Title: P4HB – Protein disulfide-isomerase, Equus caballus [F7B821]

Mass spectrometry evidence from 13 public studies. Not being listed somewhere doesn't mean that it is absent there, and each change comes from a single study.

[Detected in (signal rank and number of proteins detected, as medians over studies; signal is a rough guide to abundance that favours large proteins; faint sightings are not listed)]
yolk sac fluid: rank 19 of 660 (1 study)
myofibroblasts: rank 47 of 3200 (1 study)
endometrium: rank 51 of 2000 (1 study)
seminal plasma: rank 51 of 550 (1 study)
dental pulp: rank 98 of 880 (1 study)
superficial digital flexor tendon: rank 250 of 4600 (1 study)
common digital extensor tendon: rank 240 of 3800 (1 study)
right atrium: rank 240 of 3900 (2 studies, 210 to 280)
left ventricle: rank 250 of 3600 (2 studies, 180 to 310)
deep digital flexor tendon: rank 300 of 3900 (1 study)
right ventricle: rank 330 of 4600 (1 study)
left atrium: rank 330 of 3100 (3 studies, 180 to 380)
articular cartilage: rank 330 of 3000 (1 study)
synovial fluid: rank 180 of 670 (1 study)
uterine fluid: rank 160 of 360 (1 study)

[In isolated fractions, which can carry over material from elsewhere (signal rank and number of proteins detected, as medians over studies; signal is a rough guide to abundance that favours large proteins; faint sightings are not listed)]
superficial digital flexor tendon, fascicles: rank 16 of 230 (1 study)
superficial digital flexor tendon, interfascicular matrix: rank 26 of 370 (1 study)
co-culture, culture medium: rank 57 of 600 (1 study)
myofibroblasts, culture medium: rank 78 of 610 (1 study)
blood plasma, depleted of abundant proteins: rank 170 of 930 (1 study)

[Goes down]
newborn (0 days) vs foetus — laser-captured interfascicular matrix from the superficial digital flexor tendon of horses — 5.7x (n=4)